## Trmt10a tRNA methyltransferase 10 homolog A, Rattus norvegicus [Q4KLI2]

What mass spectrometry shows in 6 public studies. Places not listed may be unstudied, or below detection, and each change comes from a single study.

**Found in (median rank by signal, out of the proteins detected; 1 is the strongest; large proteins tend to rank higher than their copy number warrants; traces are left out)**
• spermatocytes [no. 2800 of 4300 (1 study)]
• Sertoli cells [no. 3000 of 4400 (1 study)]
• heart primordium [no. 3800 of 7200 (1 study)]
• INS-1 cells [no. 3400 of 5000 (1 study)]
• primitive heart tube [no. 4100 of 7100 (1 study)]
• cultured neuronal cells [no. 4400 of 6300 (1 study)]
• INS-1E cells [no. 6700 of 10000 (1 study)]

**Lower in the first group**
• ATG5 knockout vs wild type, in rat PC12 cells (total cell lysate): 3.9-fold (n=3)